**Pectinesterase (LOC100815836) in Glycine max [I1JAV9]**

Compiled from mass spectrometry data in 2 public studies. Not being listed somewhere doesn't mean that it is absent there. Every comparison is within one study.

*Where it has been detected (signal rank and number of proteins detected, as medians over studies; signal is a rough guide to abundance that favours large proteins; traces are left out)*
• radicle — #770 of 3100 (1 study)
• root — #1400 of 5500 (1 study)

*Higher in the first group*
• roots including hypocotyl of 4-day-old soybean seedlings, cultivar Enrei; flooding (2 days) vs non-flooded, in wild type: 2.4× (n=3)

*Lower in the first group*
• radicles of germinating soybean seeds; 50 mM CaCl2 vs water: 1.7× (n=3)